Mycobacterium tuberculosis Probable diacyglycerol O-acyltransferase tgs2 (tgs2) [P9WKC7]

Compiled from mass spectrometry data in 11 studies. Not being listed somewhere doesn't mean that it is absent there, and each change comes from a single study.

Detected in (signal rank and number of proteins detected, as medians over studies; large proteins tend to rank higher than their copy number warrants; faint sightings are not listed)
  cultured cells: #260 of 2000 (11 studies, middle half 190 to 300)

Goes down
  zinc-limited vs zinc-replete medium — Mycobacterium tuberculosis H37Rv cultures in Sauton's medium — 2.1× (n=3)
  corramycin (0.125x MIC, 5 d) vs DMSO — Mycobacterium tuberculosis H37Ra cells grown in 7H9 medium with OADC — 1.6× (n=4)